## Liver mitochondria of high-fat-diet mice treated with a mitochondrial transcription inhibitor versus vehicle [1-188 of 376]

Male C57BL/6N mice fed a 60% fat diet for eight weeks were then given an oral inhibitor of mitochondrial transcription (IMT) or vehicle for four weeks while staying on the diet. IMT targets POLRMT, the polymerase that transcribes mtDNA, so mtDNA-encoded rRNAs and respiratory chain subunits are depleted. Liver mitochondria were purified on a Percoll density gradient for proteomics.

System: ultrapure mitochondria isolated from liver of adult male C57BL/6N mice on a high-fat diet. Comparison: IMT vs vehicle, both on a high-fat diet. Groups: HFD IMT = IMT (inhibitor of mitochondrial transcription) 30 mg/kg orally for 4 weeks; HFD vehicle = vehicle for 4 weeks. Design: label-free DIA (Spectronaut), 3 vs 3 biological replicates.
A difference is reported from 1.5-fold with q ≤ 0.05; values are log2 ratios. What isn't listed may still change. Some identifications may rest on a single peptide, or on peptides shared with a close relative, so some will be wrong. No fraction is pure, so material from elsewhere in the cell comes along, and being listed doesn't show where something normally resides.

Of 2382 proteins compared, 199 were higher and 177 lower in “HFD IMT” than in “HFD vehicle”.

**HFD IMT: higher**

| Symbol | Accession | Protein | Log2 fold change | Consistent replicates |
| --- | --- | --- | --- | --- |
| Sqle | P52019 | Squalene monooxygenase | +3.0 | 3/3 |
| Cyp4a14 | O35728 | Cytochrome P450 4A14 | +2.7 | 3/3 |
| Cyp4a10 | O88833 | Cytochrome P450 4A10 | +2.6 | 3/3 |
| Acot2 | Q9QYR9 | Acyl-coenzyme A thioesterase 2, mitochondrial | +2.3 | 3/3 |
| Mrs2 | Q5NCE8 | Magnesium transporter MRS2 homolog, mitochondrial | +2.1 | 3/3 |
| 2310061I04Rik | B8JJ66 | RIKEN cDNA 2310061I04 gene | +2.0 | 3/3 |
| Pxdn | Q3UQ28 | Peroxidasin homolog | +1.8 | 3/3 |
| Cyp51a1 | Q8K0C4 | Lanosterol 14-alpha demethylase | +1.8 | 3/3 |
| Slc25a33 | Q3TZX3 | Solute carrier family 25 member 33 | +1.7 | 3/3 |
| Msmo1 | Q9CRA4 | Methylsterol monooxygenase 1 | +1.7 | 3/3 |
| Ptma | P26350 | Prothymosin alpha | +1.7 | 3/3 |
| Tmem97 | Q8VD00 | Sigma intracellular receptor 2 | +1.6 | 3/3 |
| D2hgdh | Q8CIM3 | D-2-hydroxyglutarate dehydrogenase, mitochondrial | +1.6 | 3/3 |
| Cyp4a12b | A2A974 | Cytochrome P450 4A12B | +1.6 | 3/3 |
| Idi1 | P58044 | Isopentenyl-diphosphate Delta-isomerase 1 | +1.6 | 3/3 |
| Eif2ak2 | Q03963 | Interferon-induced, double-stranded RNA-activated protein kinase | +1.5 | 3/3 |
| Spryd4 | Q91WK1 | SPRY domain-containing protein 4 | +1.5 | 3/3 |
| Crls1 | Q80ZM8 | Cardiolipin synthase (CMP-forming) | +1.5 | 3/3 |
| Tango2 | P54797 | Transport and Golgi organization 2 homolog | +1.5 | 3/3 |
| Pisd | Q8BSF4 | Phosphatidylserine decarboxylase proenzyme, mitochondrial | +1.4 | 3/3 |
| Sqor | Q9R112 | Sulfide:quinone oxidoreductase, mitochondrial | +1.4 | 3/3 |
| Acot3 | Q9QYR7 | Acyl-coenzyme A thioesterase 3 | +1.4 | 3/3 |
| Slc27a1 | Q60714 | Long-chain fatty acid transport protein 1 | +1.4 | 3/3 |
| Chchd6 | Q91VN4 | MICOS complex subunit Mic25 | +1.4 | 3/3 |
| Cox15 | Q8BJ03 | Heme A synthase COX15 | +1.4 | 3/3 |
| Oat | P29758 | Ornithine aminotransferase, mitochondrial | +1.4 | 3/3 |
| Fdps | Q920E5 | Farnesyl pyrophosphate synthase | +1.4 | 3/3 |
| Hars2 | Q99KK9 | Histidine--tRNA ligase, mitochondrial | +1.4 | 3/3 |
| Mpc2 | Q9D023 | Mitochondrial pyruvate carrier 2 | +1.3 | 3/3 |
| Pemt | Q61907 | Phosphatidylethanolamine N-methyltransferase | +1.3 | 3/3 |
| Vnn1 | Q9Z0K8 | Pantetheinase | +1.3 | 3/3 |
| Cox18 | Q8VC74 | Cytochrome c oxidase assembly protein COX18, mitochondrial | +1.3 | 3/3 |
| Nsdhl | Q9R1J0 | Sterol-4-alpha-carboxylate 3-dehydrogenase, decarboxylating | +1.2 | 3/3 |
| Cyp8b1 | O88962 | 7-alpha-hydroxycholest-4-en-3-one 12-alpha-hydroxylase | +1.2 | 3/3 |
| Letmd1 | Q924L1 | LETM1 domain-containing protein 1 | +1.2 | 3/3 |
| Cyp4a12a | Q91WL5 | Cytochrome P450 4A12A | +1.2 | 3/3 |
| Micu2 | Q8CD10 | Calcium uptake protein 2, mitochondrial | +1.2 | 3/3 |
| Gm4952 | Q5FW57 | Glycine N-acyltransferase-like protein | +1.2 | 3/3 |
| Surf1 | P09925 | Surfeit locus protein 1 | +1.2 | 3/3 |
| Mterf2 | Q8BKY8 | Transcription termination factor 2, mitochondrial | +1.2 | 3/3 |
| Gucy2g | Q6TL19 | Guanylate cyclase 2G | +1.1 | 3/3 |
| Mcu | Q3UMR5 | Calcium uniporter protein, mitochondrial | +1.1 | 3/3 |
| Cyp4f13 | Q99N19 | Cytochrome P450 CYP4F13 | +1.1 | 3/3 |
| Parl | Q5XJY4 | Presenilin-associated rhomboid-like protein, mitochondrial | +1.1 | 3/3 |
| Afg3l1 | Q920A7 | Mitochondrial inner membrane m-AAA protease component AFG3L1 | +1.1 | 3/3 |
| Sdhc | Q9CZB0 | Succinate dehydrogenase cytochrome b560 subunit, mitochondrial | +1.1 | 3/3 |
| Sco2 | Q8VCL2 | Protein SCO2 homolog, mitochondrial | +1.1 | 3/3 |
| Lyrm2 | Q8R033 | LYR motif-containing protein 2 | +1.1 | 3/3 |
| Smim8 | Q9CQQ0 | Small integral membrane protein 8 | +1.1 | 3/3 |
| Acss3 | Q14DH7 | Acyl-CoA synthetase short-chain family member 3, mitochondrial | +1.0 | 3/3 |
| Atp5if1 | O35143 | ATPase inhibitor, mitochondrial | +1.0 | 3/3 |
| Rmnd1 | Q8CI78 | Required for meiotic nuclear division protein 1 homolog | +1.0 | 3/3 |
| Slc30a9 | Q5IRJ6 | Proton-coupled zinc antiporter SLC30A9, mitochondrial | +1.0 | 3/3 |
| Uqcc5 | Q8C1Q6 | Ubiquinol-cytochrome c reductase complex assembly factor 5 | +1.0 | 3/3 |
| Chchd10 | Q7TNL9 | Coiled-coil-helix-coiled-coil-helix domain-containing 10 | +1.0 | 3/3 |
| Prxl2b | Q9DB60 | Prostamide/prostaglandin F synthase | +1.0 | 3/3 |
| Dhcr7 | O88455 | 7-dehydrocholesterol reductase | +1.0 | 3/3 |
| Polrmt | Q8BKF1 | DNA-directed RNA polymerase, mitochondrial | +1.0 | 3/3 |
| Slc25a20 | Q9Z2Z6 | Mitochondrial carnitine/acylcarnitine carrier protein | +1.0 | 3/3 |
| Tmem256 | Q5F285 | Transmembrane protein 256 | +1.0 | 3/3 |
| Ndufaf3 | Q9JKL4 | NADH dehydrogenase [ubiquinone] 1 alpha subcomplex assembly factor 3 | +1.0 | 3/3 |
| Dhodh | O35435 | Dihydroorotate dehydrogenase (quinone), mitochondrial | +1.0 | 3/3 |
| Micu1 | Q8VCX5 | Calcium uptake protein 1, mitochondrial | +1.0 | 3/3 |
| Slc25a10 | Q9QZD8 | Mitochondrial dicarboxylate carrier | +1.0 | 3/3 |
| Mmab | Q9D273 | Corrinoid adenosyltransferase MMAB | +1.0 | 3/3 |
| Bpnt1 | Q9Z0S1 | 3'(2'),5'-bisphosphate nucleotidase 1 | +1.0 | 3/3 |
| Ptms | Q9D0J8 | Parathymosin | +1.0 | 3/3 |
| Idh2 | P54071 | Isocitrate dehydrogenase [NADP], mitochondrial | +1.0 | 3/3 |
| Timm29 | Q8BGX2 | Mitochondrial import inner membrane translocase subunit Tim29 | +1.0 | 3/3 |
| Acaa1b | Q8VCH0 | 3-ketoacyl-CoA thiolase B, peroxisomal | +0.9 | 3/3 |
| Ndufaf4 | Q9D1H6 | NADH dehydrogenase [ubiquinone] 1 alpha subcomplex assembly factor 4 | +0.9 | 3/3 |
| Tmem160 | Q9D938 | Transmembrane protein 160 | +0.9 | 3/3 |
| Fmo4 | Q8VHG0 | Dimethylaniline monooxygenase [N-oxide-forming] 4 | +0.9 | 3/3 |
| Adck1 | Q9D0L4 | AarF domain-containing protein kinase 1 | +0.9 | 3/3 |
| Tdrd7 | Q8K1H1 | Tudor domain-containing protein 7 | +0.9 | 3/3 |
| Timm22 | Q9CQ85 | Mitochondrial import inner membrane translocase subunit Tim22 | +0.9 | 3/3 |
| Aldh3a2 | P47740 | Aldehyde dehydrogenase family 3 member A2 | +0.9 | 3/3 |
| Crat | P47934 | Carnitine O-acetyltransferase | +0.9 | 3/3 |
| Hibadh | Q99L13 | 3-hydroxyisobutyrate dehydrogenase, mitochondrial | +0.9 | 3/3 |
| Timmdc1 | Q8BUY5 | Complex I assembly factor TIMMDC1, mitochondrial | +0.9 | 3/3 |
| Acaa1a | Q921H8 | 3-ketoacyl-CoA thiolase A, peroxisomal | +0.9 | 3/3 |
| Mgst3 | Q9CPU4 | Glutathione S-transferase 3, mitochondrial | +0.9 | 3/3 |
| Sdr39u1 | Q5M8N4 | Epimerase family protein SDR39U1 | +0.9 | 3/3 |
| Cpt2 | P52825 | Carnitine O-palmitoyltransferase 2, mitochondrial | +0.9 | 3/3 |
| Pam16 | Q9CQV1 | Mitochondrial import inner membrane translocase subunit TIM16 | +0.9 | 3/3 |
| Fads2 | Q9Z0R9 | Acyl-CoA 6-desaturase | +0.9 | 3/3 |
| Tm7sf2 | Q71KT5 | Delta(14)-sterol reductase TM7SF2 | +0.9 | 3/3 |
| Hccs | P53702 | Holocytochrome c-type synthase | +0.9 | 3/3 |
| Etfdh | Q921G7 | Electron transfer flavoprotein-ubiquinone oxidoreductase, mitochondrial | +0.9 | 3/3 |
| Mpv17 | P19258 | Mitochondrial inner membrane protein Mpv17 | +0.9 | 3/3 |
| Etfrf1 | Q91V16 | Electron transfer flavoprotein regulatory factor 1 | +0.9 | 3/3 |
| Fam210b | Q9D8B6 | Protein FAM210B, mitochondrial | +0.9 | 3/3 |
| Slc25a22 | Q9D6M3 | Mitochondrial glutamate carrier 1 | +0.9 | 3/3 |
| Smim20 | D3Z7Q2 | Small integral membrane protein 20 | +0.9 | 3/3 |

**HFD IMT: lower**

| Gene | Protein id | Protein name | Log2 fold change | Consistent replicates |
| --- | --- | --- | --- | --- |
| Mrps14 | Q9CR88 | Small ribosomal subunit protein uS14m | -4.3 | 3/3 |
| Uqcc3 | Q8K2T4 | Ubiquinol-cytochrome-c reductase complex assembly factor 3 | -3.8 | 3/3 |
| Mrps18a | Q99N85 | Large ribosomal subunit protein mL66 | -3.6 | 3/3 |
| Mrps21 | P58059 | Small ribosomal subunit protein bS21m | -3.3 | 3/3 |
| Mrpl11 | Q9CQF0 | Large ribosomal subunit protein uL11m | -3.3 | 3/3 |
| Mrpl19 | Q9D338 | Large ribosomal subunit protein bL19m | -3.1 | 3/3 |
| Mrpl3 | Q99N95 | Large ribosomal subunit protein uL3m | -3.0 | 3/3 |
| Mrpl17 | Q9D8P4 | Large ribosomal subunit protein bL17m | -3.0 | 3/3 |
| Mrps7 | Q80X85 | Small ribosomal subunit protein uS7m | -3.0 | 3/3 |
| Mrpl55 | Q9CZ83 | Large ribosomal subunit protein mL55 | -2.9 | 3/3 |
| Mrpl35 | Q9CQL6 | Large ribosomal subunit protein bL35m | -2.9 | 2/2 |
| Mrpl30 | Q9D7N6 | Large ribosomal subunit protein uL30m | -2.9 | 3/3 |
| Mrps9 | Q9D7N3 | Small ribosomal subunit protein uS9m | -2.8 | 3/3 |
| Mrpl33 | Q9CQP0 | Large ribosomal subunit protein bL33m | -2.8 | 3/3 |
| Mrps18c | Q8R2L5 | Small ribosomal subunit protein bS18m | -2.7 | 3/3 |
| Mrpl43 | Q5RL20 | 39S ribosomal protein L43, mitochondrial | -2.7 | 3/3 |
| Mrpl48 | A0A140LHT6 | 39S ribosomal protein L48, mitochondrial | -2.7 | 3/3 |
| Chchd1 | Q9CQA6 | Small ribosomal subunit protein mS37 | -2.7 | 3/3 |
| Mrps11 | Q9DCA2 | Small ribosomal subunit protein uS11m | -2.7 | 2/2 |
| Mrps24 | Q9CQV5 | Small ribosomal subunit protein uS3m | -2.7 | 3/3 |
| Mrpl4 | Q9DCU6 | Large ribosomal subunit protein uL4m | -2.7 | 3/3 |
| Mrpl41 | Q9CQN7 | Large ribosomal subunit protein mL41 | -2.6 | 3/3 |
| Mrpl40 | Q9Z2Q5 | Large ribosomal subunit protein mL40 | -2.6 | 3/3 |
| Mrpl9 | Q99N94 | Large ribosomal subunit protein bL9m | -2.6 | 3/3 |
| Mrpl15 | Q9CPR5 | Large ribosomal subunit protein uL15m | -2.6 | 3/3 |
| Mrpl47 | Q8K2Y7 | Large ribosomal subunit protein uL29m | -2.6 | 3/3 |
| Mtco2 | P00405 | Cytochrome c oxidase subunit 2 | -2.6 | 3/3 |
| Mrpl38 | Q8K2M0 | Large ribosomal subunit protein mL38 | -2.5 | 3/3 |
| Mrps16 | Q9CPX7 | Small ribosomal subunit protein bS16m | -2.5 | 3/3 |
| Mrps23 | Q8VE22 | Small ribosomal subunit protein mS23 | -2.5 | 3/3 |
| Mrpl16 | Q99N93 | Large ribosomal subunit protein uL16m | -2.5 | 3/3 |
| Ptcd3 | Q14C51 | Small ribosomal subunit protein mS39 | -2.5 | 3/3 |
| Mrpl46 | Q9EQI8 | Large ribosomal subunit protein mL46 | -2.5 | 3/3 |
| Gadd45gip1 | Q9CR59 | Large ribosomal subunit protein mL64 | -2.5 | 3/3 |
| Mrpl39 | Q9JKF7 | Large ribosomal subunit protein mL39 | -2.5 | 3/3 |
| Mrps35 | Q8BJZ4 | Small ribosomal subunit protein mS35 | -2.5 | 3/3 |
| Mrpl28 | Q9D1B9 | Large ribosomal subunit protein bL28m | -2.5 | 3/3 |
| Cox5b | P19536 | Cytochrome c oxidase subunit 5B, mitochondrial | -2.5 | 3/3 |
| Ndufa1 | O35683 | NADH dehydrogenase [ubiquinone] 1 alpha subcomplex subunit 1 | -2.5 | 3/3 |
| Cox6b1 | P56391 | Cytochrome c oxidase subunit 6B1 | -2.5 | 3/3 |
| Mrpl18 | Q9CQL5 | Large ribosomal subunit protein uL18m | -2.5 | 3/3 |
| Mrpl42 | Q9CPV3 | Large ribosomal subunit protein mL42 | -2.5 | 3/3 |
| Mrpl14 | Q9D1I6 | Large ribosomal subunit protein uL14m | -2.4 | 3/3 |
| Cox6a1 | P43024 | Cytochrome c oxidase subunit 6A1, mitochondrial | -2.4 | 3/3 |
| Mrpl44 | Q9CY73 | Large ribosomal subunit protein mL44 | -2.4 | 3/3 |
| Mrps26 | Q80ZS3 | Small ribosomal subunit protein mS26 | -2.3 | 3/3 |
| Mrpl22 | Q8BU88 | Large ribosomal subunit protein uL22m | -2.3 | 3/3 |
| Mrps22 | Q9CXW2 | Small ribosomal subunit protein mS22 | -2.3 | 3/3 |
| Mrps15 | Q9DC71 | Small ribosomal subunit protein uS15m | -2.3 | 3/3 |
| Mrpl2 | Q9D773 | Large ribosomal subunit protein uL2m | -2.3 | 3/3 |
| Mrps10 | Q80ZK0 | Small ribosomal subunit protein uS10m | -2.3 | 3/3 |
| Mrps6 | P58064 | Small ribosomal subunit protein bS6m | -2.2 | 3/3 |
| Aurkaip1 | Q9DCJ7 | Small ribosomal subunit protein mS38 | -2.2 | 3/3 |
| Mrpl32 | Q9DCI9 | Large ribosomal subunit protein bL32m | -2.2 | 3/3 |
| Mrps25 | Q9D125 | Small ribosomal subunit protein mS25 | -2.2 | 3/3 |
| Mrps17 | Q9CQE3 | Small ribosomal subunit protein uS17m | -2.2 | 3/3 |
| Cox7a2 | P48771 | Cytochrome c oxidase subunit 7A2, mitochondrial | -2.2 | 3/3 |
| Lrpprc | Q6PB66 | Leucine-rich PPR motif-containing protein, mitochondrial | -2.1 | 3/3 |
| Mrps2 | Q924T2 | Small ribosomal subunit protein uS2m | -2.1 | 3/3 |
| Mrps33 | Q9D2R8 | Small ribosomal subunit protein mS33 | -2.1 | 3/3 |
| Mrpl45 | Q9D0Q7 | Large ribosomal subunit protein mL45 | -2.1 | 3/3 |
| Ndufb8 | Q9D6J5 | NADH dehydrogenase [ubiquinone] 1 beta subcomplex subunit 8, mitochondrial | -2.1 | 3/3 |
| Gal3st4 | E9Q7N6 | Galactose-3-O-sulfotransferase 4 | -2.1 | 3/3 |
| Mrpl34 | Q99N91 | Large ribosomal subunit protein bL34m | -2.1 | 3/3 |
| Mrpl54 | Q9CPW3 | Large ribosomal subunit protein mL54 | -2.1 | 3/3 |
| Mrpl13 | Q9D1P0 | Large ribosomal subunit protein uL13m | -2.1 | 3/3 |
| Mrps5 | Q99N87 | Small ribosomal subunit protein uS5m | -2.0 | 3/3 |
| Ndufv3 | Q8BK30 | NADH dehydrogenase [ubiquinone] flavoprotein 3, mitochondrial | -2.0 | 3/3 |
| Dap3 | Q9ER88 | Small ribosomal subunit protein mS29 | -2.0 | 3/3 |
| mt-Nd3 | P03899 | NADH-ubiquinone oxidoreductase chain 3 | -2.0 | 3/3 |
| mt-Co3 | P00416 | Cytochrome c oxidase subunit 3 | -2.0 | 3/3 |
| Cox6c | Q9CPQ1 | Cytochrome c oxidase subunit 6C | -2.0 | 3/3 |
| Tpx2 | A2APB8 | Targeting protein for Xklp2 | -2.0 | 3/3 |
| Mrpl50 | Q8VDT9 | Large ribosomal subunit protein mL50 | -2.0 | 3/3 |
| Mrpl1 | Q99N96 | Large ribosomal subunit protein uL1m | -2.0 | 3/3 |
| Mrpl57 | Q9CQF8 | Large ribosomal subunit protein mL63 | -1.9 | 2/2 |
| Mrps30 | Q9D0G0 | Large ribosomal subunit protein mL65 | -1.9 | 3/3 |
| Mrpl24 | Q9CQ06 | Large ribosomal subunit protein uL24m | -1.9 | 3/3 |
| Ndufs5 | Q99LY9 | NADH dehydrogenase [ubiquinone] iron-sulfur protein 5 | -1.9 | 3/3 |
| Ndufb6 | Q3UIU2 | NADH dehydrogenase [ubiquinone] 1 beta subcomplex subunit 6 | -1.9 | 3/3 |
| Slirp | Q9D8T7 | SRA stem-loop-interacting RNA-binding protein, mitochondrial | -1.9 | 3/3 |
| Cox7c | P17665 | Cytochrome c oxidase subunit 7C, mitochondrial | -1.8 | 3/3 |
| Ndufb1 | P0DN34 | NADH dehydrogenase [ubiquinone] 1 beta subcomplex subunit 1 | -1.8 | 3/3 |
| Ndufv2 | Q9D6J6 | NADH dehydrogenase [ubiquinone] flavoprotein 2, mitochondrial | -1.8 | 3/3 |
| Ndufa13 | Q9ERS2 | NADH dehydrogenase [ubiquinone] 1 alpha subcomplex subunit 13 | -1.8 | 3/3 |
| Mrps18b | Q99N84 | Small ribosomal subunit protein mS40 | -1.8 | 3/3 |
| Pycr3 | Q9DCC4 | Pyrroline-5-carboxylate reductase 3 | -1.8 | 3/3 |
| Cox4i1 | P19783 | Cytochrome c oxidase subunit 4 isoform 1, mitochondrial | -1.8 | 3/3 |
| Mrpl23 | O35972 | Large ribosomal subunit protein uL23m | -1.8 | 3/3 |
| Mrps27 | Q8BK72 | Small ribosomal subunit protein mS27 | -1.8 | 3/3 |
| Mrpl49 | Q9CQ40 | Large ribosomal subunit protein mL49 | -1.7 | 3/3 |
| Cox5a | P12787 | Cytochrome c oxidase subunit 5A, mitochondrial | -1.7 | 3/3 |
| Mrpl53 | Q9D1H8 | Large ribosomal subunit protein mL53 | -1.7 | 3/3 |
| Ndufa10 | Q99LC3 | NADH dehydrogenase [ubiquinone] 1 alpha subcomplex subunit 10, mitochondrial | -1.7 | 3/3 |

Mitochondrial ribosomal proteins dominate the decreases, alongside the mtDNA-encoded Mtco2 and nuclear-encoded subunits of complexes I and III. The increases include PPARα-responsive fatty acid oxidation genes (Cyp4a10, Cyp4a14, Cyp4a12b, Acot2) and several cholesterol synthesis enzymes (Sqle, Cyp51a1, Msmo1, Idi1, Fdps). Sqle, Cyp51a1 and Msmo1 reside in the endoplasmic reticulum, so they likely reflect membranes that co-purify with mitochondria rather than mitochondrial proteins proper.